== SAOUHSC_00455 – PSP1 C-terminal domain-containing protein in Staphylococcus aureus [Q2G2W9] ==

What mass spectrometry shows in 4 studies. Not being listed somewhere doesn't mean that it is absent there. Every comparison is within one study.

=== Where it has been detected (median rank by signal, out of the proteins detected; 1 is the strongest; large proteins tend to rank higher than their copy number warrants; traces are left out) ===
• cultured cells: #1000 of 1600 (4 studies, 860 to 1000)

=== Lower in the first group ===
• Staphylococcus aureus NCTC 8325 cultures in exponential growth phase | 3.13 µM I16 vs DMSO, exponential phase | 1.8× (n=3)
• Staphylococcus aureus NCTC 8325 cultures in stationary growth phase | 3.13 µM I16 vs DMSO, stationary phase | 1.6× (n=3)